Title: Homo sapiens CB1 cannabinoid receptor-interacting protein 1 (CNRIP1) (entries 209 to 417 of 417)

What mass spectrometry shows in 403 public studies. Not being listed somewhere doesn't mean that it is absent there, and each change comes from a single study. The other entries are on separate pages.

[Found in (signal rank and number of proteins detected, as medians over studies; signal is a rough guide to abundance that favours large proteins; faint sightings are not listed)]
- lung tumor  #3200 of 5900 (2 studies, 2600 to 3900)
- rectal cancer  #2600 of 4000 (1 study)
- hepatocytes  #3000 of 5100 (1 study)
- left atrium  #3100 of 5300 (1 study)
- HFFF-TERT fibroblasts  #3500 of 6900 (2 studies, 3300 to 3700)
- iPSC-derived neural cells  #3800 of 8300 (1 study)
- GSC456 glioblastoma stem cells  #3500 of 7000 (1 study)
- HFFF-TERT fibroblasts (Homo sapiens with Vaccinia virus)  #3500 of 6900 (2 studies, 3300 to 3800)
- SK-N-BE(2) cells (Homo sapiens with Human alphaherpesvirus 3)  #3200 of 5600 (1 study)
- fibroblasts (Homo sapiens with human cytomegalovirus)  #3500 of 6600 (1 study)
- U251 cells  #2900 of 4500 (2 studies, 2100 to 3700)
- EA.hy926 cells  #3900 of 7900 (2 studies, 3700 to 4000)
- fibroblasts (Homo sapiens with Murine respirovirus)  #3800 of 7300 (1 study)
- Burkitt lymphoma tumor  #3100 of 4900 (1 study)
- BJ-5ta cells  #3600 of 6400 (1 study)
- DKFZ-BT66 cells  #3400 of 5700 (1 study)
- breast tumor  #3600 of 6700 (1 study)
- MelJuSo cells  #3600 of 6700 (1 study)
- DAOY cells  #3700 of 7000 (1 study)
- liver sinusoidal endothelial cells  #3700 of 6800 (1 study)
- melanoma cells  #3500 of 6100 (2 studies, 1900 to 5100)
- colon mucosa  #3100 of 4900 (1 study)
- retinal pigment epithelium  #3800 of 7100 (1 study)
- renal proximal tubular epithelial cells (Homo sapiens with BK polyomavirus)  #3900 of 7500 (1 study)
- occipital artery  #2900 of 4200 (1 study)
- carotid atherosclerotic plaque  #3000 of 4400 (1 study)
- anterior lens capsule  #3400 of 5500 (1 study)
- Ewing sarcoma xenograft tumors (Homo sapiens with Mus musculus)  #3400 of 5600 (1 study)
- liver  #3200 of 4900 (5 studies, 1900 to 3700)
- GAMG cells  #3800 of 7000 (2 studies, 3100 to 4600)
- bone marrow mesenchymal stem cells  #3400 of 5500 (2 studies, 2700 to 4100)
- pericytes  #3700 of 6500 (1 study)
- adrenal gland  #3800 of 6900 (2 studies, 3400 to 4200)
- DKFZ-BT40 cells  #3500 of 5600 (1 study)
- HEK293 cells  #4000 of 7600 (4 studies, 3100 to 6500)
- renal proximal tubular epithelial cells  #4000 of 7500 (1 study)
- aortic smooth muscle cells  #3400 of 5300 (1 study)
- cholangiocytes  #4100 of 7500 (1 study)
- RPE1 cells  #3400 of 5100 (2 studies, 3100 to 3600)
- pericytes (Homo sapiens with Severe acute respiratory syndrome coronavirus 2)  #3800 of 6500 (1 study)
- kidney tubulointerstitium  #3900 of 6800 (1 study)
- pericytes (Homo sapiens with Human immunodeficiency virus 1 with Severe acute respiratory syndrome coronavirus 2)  #3800 of 6500 (1 study)
- WM239A cells  #4100 of 7200 (1 study)
- HEK293T cells  #4100 of 7100 (2 studies, 3100 to 5000)
- HPNE cells  #3400 of 4900 (1 study)
- osteoblasts  #4100 of 7100 (1 study)
- pancreatic stroma  #3600 of 5300 (1 study)
- neural stem cells  #4500 of 8400 (2 studies, 3100 to 5900)
- HFF-1 cells  #3600 of 5400 (3 studies, 1300 to 4100)
- cultured adipocytes  #3900 of 6000 (1 study)
- neural progenitor cells  #4100 of 6700 (2 studies, 3600 to 4600)
- osteosarcoma cells  #4200 of 7100 (1 study)
- HFFF2 cells (Homo sapiens with Human betaherpesvirus 5)  #4200 of 6800 (1 study)
- TIG-3 cells  #4100 of 6700 (1 study)
- AML cells  #3900 of 6000 (1 study)
- tumor  #4000 of 6200 (1 study)
- iPSC-derived neuronal cells  #4500 of 7600 (1 study)
- pancreatic islets  #4300 of 6900 (1 study)
- HFFF-TERT fibroblasts (Homo sapiens with Human betaherpesvirus 5)  #4300 of 7000 (2 studies, 3600 to 5100)
- jejunal mucosa  #4200 of 6400 (1 study)
- kidney cortex  #4100 of 6200 (1 study)
- pancreatic neuroendocrine neoplasm  #4400 of 7000 (1 study)
- bone marrow plasma cells  #4100 of 5900 (1 study)
- BLM cells  #4800 of 7700 (1 study)
- CD34+ hematopoietic stem/progenitor cells  #4600 of 7000 (1 study)
- PC-3 cells  #4900 of 7600 (3 studies, 4300 to 5900)
- A549 cells  #5400 of 8700 (2 studies, 5200 to 5600)
- iPSC-derived retinal pigment epithelium  #5200 of 7600 (1 study)
- kidney tubular epithelial cells  #5700 of 9200 (1 study)
- U-87 MG cells  #5300 of 7900 (2 studies, 4900 to 5800)
- U2OS cells  #5700 of 8700 (3 studies, 3300 to 5800)
- mobilized peripheral blood CD34+ cells  #5700 of 8300 (1 study)
- lentoid bodies  #6000 of 8700 (1 study)
- D283 Med cells  #6400 of 9600 (1 study)
- Huh7 cells  #7100 of 11000 (1 study)

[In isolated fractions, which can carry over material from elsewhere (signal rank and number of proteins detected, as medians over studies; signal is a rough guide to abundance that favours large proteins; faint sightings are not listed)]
- frontal cortex, sarkosyl-insoluble fraction  #110 of 2100 (1 study)
- angular gyrus, Sarkosyl-soluble fraction  #440 of 4000 (1 study)
- cerebral cortex, synaptosomes  #210 of 840 (1 study)
- frontal cortex, aggregate-depleted supernatant  #300 of 1500 (1 study)
- brain, extracellular vesicles  #380 of 2400 (2 studies, 280 to 490)
- umbilical vein endothelial cells, mitochondria (Homo sapiens with Acinetobacter baumannii)  #400 of 2600 (1 study)
- cerebral cortex, sarkosyl-insoluble fraction  #350 of 1800 (1 study)
- angular gyrus, sarkosyl-insoluble fraction  #730 of 7500 (1 study)
- substantia nigra, neuromelanin granules  #360 of 1800 (1 study)
- brain, total lysate  #280 of 1100 (1 study)
- brain, extracellular matrix  #330 of 1200 (1 study)
- IMR-90 cells, soluble fraction  #940 of 7100 (1 study)
- aorta, heparin cation exchange peak  #500 of 1900 (1 study)
- hippocampus, lysis buffer extract  #940 of 4300 (1 study)
- engineered vascular tissue, ECM-enriched extract (guanidine)  #1400 of 7800 (1 study)
- cerebral cortex, synaptoneurosomes  #1200 of 5400 (1 study)
- spinal cord, synaptoneurosomes  #1200 of 5500 (1 study)
- neuroblastoma xenograft, plasma membrane  #1100 of 4300 (1 study)
- fibroblasts, cytosol (Homo sapiens with Murine respirovirus)  #1500 of 5900 (1 study)
- fibroblasts, cytosol  #1500 of 6100 (1 study)
- engineered vascular tissue, soluble extract  #1900 of 8100 (1 study)

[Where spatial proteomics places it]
- mitochondrion  NCI-H1975 cells, NCI-H2009 cells, MRC-5 cells, fibroblasts
- cytosol  HEK293 cells, SGBS adipocytes, SGBS preadipocytes, iNeurons

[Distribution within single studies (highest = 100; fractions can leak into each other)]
- autonomic ganglia cancer cell lines 100, pleura cancer cell lines 86, central nervous system cancer cell lines 70, thyroid cancer cells 40, down to endometrium cancer cell lines 4
- MDA-MB-157 cells 100, SUM149PT cells 24, HCC1143 cells 20, HCC1419 cells 18, down to MCF7 cells 12
- BT-549 cells 100, HCC2157 cells 22, HCC1937 cells 15, HCC1599 cells 13, down to MDA-MB-468 cells 12
- SET-2 cells 100, UT-7 cells 100, HEL92.1.7 cells 66, ME-1 cells 16
- subplate 100, spinal cord 96, cerebral cortex 64, cerebellar white matter 58, down to cerebellar cortex 43
- HUVEC 100, iPSC-derived endothelial cells 42, induced pluripotent stem cells 3
- fractions of trophectoderm stem cells: extracellular vesicles 100, whole 29
- HLF cells 100, SNU-387 cells 93, HLE cells 51, SNU-182 cells 18, down to PH5CH hepatocytes 5
- SK-MEL-147 cells 100, LPS141 cells 79, BLM cells 27, NCI-H2030 cells 5
- HLF cells 100, SNU-387 cells 93, HLE cells 51, SNU-182 cells 18, down to PH5CH cells 5
- ES-2 cells 100
- MOLM-16 cells 100, K562 cells 15

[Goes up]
- osteogenic induction for 14 days vs growth medium (day 0), mock control cells [human ASC/TERT1 adipose-derived mesenchymal stem cells carrying an empty vector]: 1.9x (n=3)
- osteogenic induction for 14 days vs growth medium (day 0), control shRNA cells [human ASC/TERT1 adipose-derived mesenchymal stem cells carrying a control shRNA vector]: 1.6x (n=3)
- day 43 vs day 0 of differentiation [human cerebral organoids derived from stem cells]: 1.6x (n=4)
- day 70 vs day 0 of differentiation [human cerebral organoids derived from stem cells]: 2.8x (n=4)
- day 120 vs day 0 of differentiation [human cerebral organoids derived from stem cells]: 3.8x (n=4)
- cortical organoids (IDMA medium) vs undifferentiated iPSCs [10-week cortical organoids differentiated from human induced pluripotent stem cells vs human induced pluripotent stem cells (UCLiOO017-A-1 line)]: quantified only in IDMA organoid (n=3)
- cortical organoids (BrainPhys medium) vs undifferentiated iPSCs [10-week cortical organoids differentiated from human induced pluripotent stem cells vs human induced pluripotent stem cells (UCLiOO017-A-1 line)]: quantified only in BrainPhys organoid (n=3)
- 14 days of differentiation (PBS) vs undifferentiated [human neural stem cells differentiated in culture for 14 days vs human neural stem cells in culture]: 2.6x (n=3)
- 30 days of differentiation vs undifferentiated stem cells [human neocortex-derived neuroepithelial stem cell cultures]: 7.7x (n=3)
- 60 days of differentiation vs undifferentiated stem cells [human neocortex-derived neuroepithelial stem cell cultures]: 14x (n=3)
- 90 days of differentiation vs undifferentiated stem cells [human neocortex-derived neuroepithelial stem cell cultures]: 32x (n=3)
- 120 days of differentiation vs undifferentiated stem cells [human neocortex-derived neuroepithelial stem cell cultures]: 15x (n=2)
- rosiglitazone vs solvent control [adipocytes differentiated in culture from stromal vascular fraction cells of human subcutaneous adipose tissue]: 2.6x (n=7)
- embryoid body differentiation vs undifferentiated stem cells [embryoid bodies differentiated from human H9 embryonic stem cells vs human H9 embryonic stem cells]: 1.4x (n=3)
- embryoid body differentiation vs undifferentiated stem cells [embryoid bodies differentiated from human HS980 embryonic stem cells vs human HS980 embryonic stem cells]: 1.6x (n=3)
- doxycycline-induced EWSR1-FLI1 knockdown vs untreated [human EW-1 Ewing sarcoma cells with doxycycline-inducible EWSR1-FLI1 shRNA]: 1.7x (n=3)
- doxycycline-induced EWSR1-ERG knockdown vs untreated [human EW-3 Ewing sarcoma cells with doxycycline-inducible EWSR1-ERG shRNA]: 3.3x (n=3)
- NDUFA8 knockout vs wild type [human HEK293T cells]: 1.7x (n=3)
- NDUFAF1 knockout vs wild type [human HEK293T cells]: 1.9x (n=3)
- NDUFAF4 knockout vs wild type [human HEK293T cells]: 1.7x (n=3)
- NDUFB3 knockout vs wild type [human HEK293T cells]: 1.6x (n=3); this study has 2 more such comparisons
- 14 days on 2D polystyrene vs day 0 [CD34-positive hematopoietic stem cells from mobilized peripheral blood of healthy donors, expanded in vitro]: 2.1x (n=4)
- 14 days on 3D PDMS scaffolds vs day 0 [CD34-positive hematopoietic stem cells from mobilized peripheral blood of healthy donors, expanded in vitro]: 2.1x (n=4)
- day 7 vs day 0 of differentiation [human imBMEP-A immortalized bone marrow erythroid progenitor cells]: 2.2x (n=8)
- Ngn2-induced neurons (18 days) vs hiPSCs [human hiPSC-derived Ngn2-induced neurons vs human hiPSCs]: 13x (n=2)
- differentiation time point 10 vs time point 1 [human iPSC-derived NGN2-induced glutamatergic neurons]: 17x (n=2)
- day 2 vs day 0 of neuronal differentiation [H9 human embryonic stem cells differentiating into induced neurons by NGN2 induction]: 2.4x (n=2)
- day 4 vs day 0 of neuronal differentiation [H9 human embryonic stem cells differentiating into induced neurons by NGN2 induction]: 6.6x (n=2)
- day 6 vs day 0 of neuronal differentiation [H9 human embryonic stem cells differentiating into induced neurons by NGN2 induction]: 12x (n=2)
- day 8 vs day 0 of neuronal differentiation [H9 human embryonic stem cells differentiating into induced neurons by NGN2 induction]: 9.4x (n=2); this study has 2 more such comparisons
- day 7 of neuronal induction vs undifferentiated iPSCs [human iPSC-derived cells carrying doxycycline-inducible NGN2, cultured feeder-free]: quantified only in Day 7 neurons (n=3)
- day 14 of neuronal induction vs undifferentiated iPSCs [human iPSC-derived cells carrying doxycycline-inducible NGN2, cultured feeder-free]: quantified only in Day 14 neurons (n=3)
- day 60 vs day 5 of maturation, wild type [human iPSC-derived cardiomyocytes]: quantified only in WT day 60 flat (n=3)
- day 60 vs day 5 of maturation, cTnC D65A mutant [human iPSC-derived cardiomyocytes]: quantified only in D65A day 60 flat (n=3)
- iPSC-derived endothelial cells (day 21) vs undifferentiated iPSCs [human iPSC-derived endothelial cells vs human induced pluripotent stem cells]: 13x (n=3)
- day 3 of neuronal differentiation vs undifferentiated iPSCs [human KOLF2.1J iPSCs differentiated into neurons in culture]: quantified only in day 3 (n=5)
- day 7 of neuronal differentiation vs undifferentiated iPSCs [human KOLF2.1J iPSCs differentiated into neurons in culture]: quantified only in day 7 (n=5)
- day 10 of neuronal differentiation vs undifferentiated iPSCs [human KOLF2.1J iPSCs differentiated into neurons in culture]: quantified only in day 10 (n=5)
- day 14 of neuronal differentiation vs undifferentiated iPSCs [human KOLF2.1J iPSCs differentiated into neurons in culture]: quantified only in day 14 (n=5); this study has 2 more such comparisons
- imatinib-resistant ImR vs parental K562, both drug-free [human K562 chronic myeloid leukemia cells and their imatinib-resistant derivative ImR]: 1.9x (n=4)
- day 34 vs day 22 of differentiation [kidney organoids differentiated from human induced pluripotent stem cells]: 5x (n=3)
- day 15 of differentiation vs day 0, wild type [human LUHMES cells differentiated towards neurons in culture]: 2.1x (n=3)
- formalin-fixed paraffin-embedded vs fresh frozen preservation [WHO grade I meningioma tumour tissue from patients]: 1.9x (n=8)
- differentiation time point 10 vs time point 1 [human iPSC-derived patterned motor neurons]: 10x (n=2)
- doxycycline-induced CDS2 knockout vs DMSO vehicle [human OMM2.5 uveal melanoma cells expressing Cas9 with a doxycycline-inducible CDS2 sgRNA]: 1.3x (n=3)
- doxycycline-induced EWSR1-FLI1 knockdown vs untreated [human RD-ES Ewing sarcoma cells with doxycycline-inducible EWSR1-FLI1 shRNA]: 1.9x (n=3)
- day 8 vs day 0 of neuronal induction, 2D culture [human ReNcell neural stem cells differentiated into neurons]: 2.4x (n=2)
- day 18 vs day 0 of neuronal induction, 2D culture [human ReNcell neural stem cells differentiated into neurons]: 4.6x (n=2)
- day 8 vs day 0 of neuronal induction, 3D culture [human ReNcell neural stem cells differentiated into neurons]: 2.2x (n=2)
- day 18 vs day 0 of neuronal induction, 3D culture [human ReNcell neural stem cells differentiated into neurons]: 2.6x (n=2)
- 10 µM TBBPA vs DMSO (8 days) [in vitro differentiated human SGBS adipocytes]: 1.7x (n=4)
- differentiated vs undifferentiated, wild type [human SH-SY5Y neuroblastoma cells]: 1.6x (n=3)
- doxycycline-induced EWSR1-FLI1 knockdown vs untreated [human SK-ES-1 Ewing sarcoma cells with doxycycline-inducible EWSR1-FLI1 shRNA]: 1.6x (n=3)
- postoperative leakage vs no leakage, day 1 after surgery [postoperative abdominal drain fluid from patients after pancreatic surgery]: 1.8x (n=14)
- semantic dementia vs non-demented controls [laser-microdissected grey matter of temporal cortex from human post-mortem brain]: 1.6x (n=22)
- temozolomide for 3 days vs untreated [human U251 glioblastoma cells under continuous temozolomide treatment]: 1.7x (n=5)
- temozolomide for 6 days vs untreated [human U251 glioblastoma cells under continuous temozolomide treatment]: 1.6x (n=5)
- reconditioning with whole blood vs decellularized [tissue-engineered human veins]: 3.3x (n=15)

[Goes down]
- 22Rv1 prostate cancer cells vs benign RWPE-1 cells, both in MEM [human 22Rv1 prostate cancer cells vs human RWPE-1 benign prostate epithelial cells]: 2.3x (n=3)
- ITM2B knockdown vs control [migrasomes purified from human 786-O renal carcinoma cells]: 1.8x (n=3)
- adrenocortical tumour vs normal adrenal tissue [adrenal gland tissue from children]: 2.9x (n=32)
- term vs second trimester gestation [extracellular vesicles isolated from human amniotic fluid]: 4.5x (n=6)
- triple-negative breast tumor vs matched adjacent non-tumor tissue [surgically resected breast tissue from patients with triple-negative breast cancer]: 2.6x (n=9)
- colorectal cancer tumor vs adjacent normal tissue [colon tissue from colorectal cancer patients]: 1.7x (n=45)
- polychromatophilic stage vs late basophilic stage [FACS-sorted erythroid cells from in vitro differentiation of human CD34+ hematopoietic stem and progenitor cells]: 1.6x (n=4)
- neoplastic parenchyma vs histologically healthy acinar parenchyma [microdissected parenchymal regions of pancreas from pancreatic ductal adenocarcinoma patients]: 2.4x (n=9)
- HCMV infection (72 h) vs mock, in wild-type cells [human HFF-1 foreskin fibroblasts]: 1.8x (n=4)
- MG132 (from 2 h after infection) vs no MG132, in vaccinia virus infection at 12 h [human HFFF-TERT fibroblasts]: 1.4x (n=3)
- PLD3 knockout vs wild type [human HMC3 microglia cells]: 1.6x (n=3)
- iPSC 201B7 vs parental dermal fibroblasts [human induced pluripotent stem cells 201B7 vs human dermal fibroblasts HDF1388 in culture]: quantified only in Fibroblasts (n=3)
- differentiation day 2 (48 h) vs proliferating myoblasts (day -1) [immortalized human KM155C25 skeletal muscle satellite cells]: 1.4x (n=3)
- differentiation day 3 (72 h) vs proliferating myoblasts (day -1) [immortalized human KM155C25 skeletal muscle satellite cells]: 1.8x (n=3)
- differentiation day 4 (96 h) vs proliferating myoblasts (day -1) [immortalized human KM155C25 skeletal muscle satellite cells]: 2x (n=3)
- lung tumor vs normal tumor-adjacent tissue [lung tissue of non-small cell lung cancer patients]: 1.9x (n=25)
- large cell carcinoma vs adenocarcinoma [early-stage non-small cell lung cancer tumours]: 1.3x (n=22)
- large cell neuroendocrine carcinoma vs adenocarcinoma [early-stage non-small cell lung cancer tumours]: 1.4x (n=10)
- PMA (96 h) vs untreated [human MO3.13 oligodendroglial cell line]: 2.1x (n=3)
- IGF1 supplementation vs none, day 5 of differentiation [primary human myotubes differentiated in culture from skeletal muscle myoblasts in serum-free medium]: 1.6x (n=4)
- PC3 prostate cancer cells vs benign RWPE-1 cells, both in MEM [human PC3 prostate cancer cells vs human RWPE-1 benign prostate epithelial cells]: 1.9x (n=3)
- 10 µM TCBPS vs DMSO (8 days) [in vitro differentiated human SGBS adipocytes]: 1.7x (n=4)
- retinoic acid in 10% FBS for 6 days vs undifferentiated [human SH-SY5Y neuroblastoma cells]: 1.5x (n=3)
- differentiation for 10 days vs undifferentiated, wild type [human SH-SY5Y neuroblastoma cells]: 1.5x (n=3)
- 2 days after wounding vs 1 day after wounding [full-thickness skin biopsies from leg wounds of healthy older adults]: 1.5x (n=14)

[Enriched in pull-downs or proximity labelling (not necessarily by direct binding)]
- 6psHA pull-down vs biotin alone [pull-downs with NeutrAvidin beads from lysates of human bone marrow stromal cells]: quantified only in 6psHA (n=5)

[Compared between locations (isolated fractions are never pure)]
- embryonal carcinoma cells vs foreskin fibroblasts [Homo sapiens]: quantified only in Fibroblasts (n=3)
- heparin cation exchange peak vs protein extract [guanidine-HCl extracts of thoracic aortic aneurysm tissue from patients]: 7.6x higher (n=4)
- P1 subpopulation vs unfractionated bulk sEVs [Homo sapiens cardiac progenitor cells extracellular vesicles]: 3.3x higher (n=4)
- isolated cerebral vessels vs bulk cortical tissue [cortical brain tissue of healthy adult humans]: 11x lower (n=4)
- cultured fibroblasts vs cultured keratinocytes [Homo sapiens]: quantified only in fibroblasts (n=5)
- embryonic stem cells vs foreskin fibroblasts [Homo sapiens]: quantified only in Fibroblasts (n=3)
- nuclear vs cytoplasmic fraction, mock-infected [Homo sapiens foreskin fibroblasts]: 4.8x lower (n=3)
- HLE cells vs PH5CH hepatocytes [Homo sapiens]: 8.9x higher (n=3)
- HUVECs vs iPSCs [Homo sapiens]: 26x higher (n=3)
- hSYN1::dTomato+ neurons vs SOX2::EGFP+ progenitors at day 40 [Homo sapiens]: 3.3x higher (n=3)
- hSYN1::dTomato+ neurons vs SOX2::EGFP+ progenitors at day 60 [Homo sapiens]: 1.5x higher (n=3)
- fibroblast-like synoviocytes vs mesenchymal stromal cells [Homo sapiens]: 1.8x higher (n=5)
- extracellular vesicles vs whole cell lysate [Homo sapiens trophectoderm stem cells]: 3.6x higher (n=6)
- visceral vs subcutaneous adipose tissue [Homo sapiens]: 1.8x higher (n=32)
- whole adipose tissue vs stromal vascular fraction [Homo sapiens]: 1.5x higher (n=7)